BCS1 (Mitochondrial chaperone BCS1), Saccharomyces cerevisiae

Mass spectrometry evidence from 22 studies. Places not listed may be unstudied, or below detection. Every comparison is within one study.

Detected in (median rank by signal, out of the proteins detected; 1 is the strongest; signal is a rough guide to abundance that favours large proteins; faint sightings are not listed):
cultured cells — no. 2400 of 4100 (12 studies, middle half 1600 to 2600)

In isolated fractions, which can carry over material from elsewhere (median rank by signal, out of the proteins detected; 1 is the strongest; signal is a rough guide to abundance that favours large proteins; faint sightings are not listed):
cultured cells, mitochondria — no. 620 of 2800 (5 studies, 270 to 1000)

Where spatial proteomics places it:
mitochondrion — yeast cells

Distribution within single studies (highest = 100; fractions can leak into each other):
fractions of cultured cells: 3,000 g pellet 100, 1,000 g pellet 80, 6,000 g pellet 19

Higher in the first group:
ethanol vs glucose as carbon source, wild type, in Saccharomyces cerevisiae cells: quantified only in WT ethanol (n=4)
oleate vs glucose as carbon source, in whole cells of Saccharomyces cerevisiae strain BY4741: 1.9x (n=4)

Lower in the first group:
spe1 deletion vs wild type, both under 6 h nitrogen starvation, in Saccharomyces cerevisiae BY4741 yeast cells: 2.1x (n=4)
8 mM DTT (2 h) vs untreated, in whole-cell homogenate of Saccharomyces cerevisiae (strain SSY122) cells grown in SCD medium: quantified only in untreated (n=3)
prior heat shock vs no heat shock, 1 h glucose starvation, in haploid Saccharomyces cerevisiae cells grown in SCD medium: 1.7x (n=4)
prior heat shock vs no heat shock, 1 h glucose starvation with antimycin A, in haploid Saccharomyces cerevisiae cells grown in SCD medium: 1.6x (n=4)
37 °C vs 23 °C in wild type, in mitochondria isolated from Saccharomyces cerevisiae YPH499 cells: 2x (n=4)

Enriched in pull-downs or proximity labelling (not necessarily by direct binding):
intermembrane space APEX vs no APEX, wild type, in streptavidin pull-downs of biotinylated proteins from isolated mitochondria of Saccharomyces cerevisiae: 5.9x (n=4)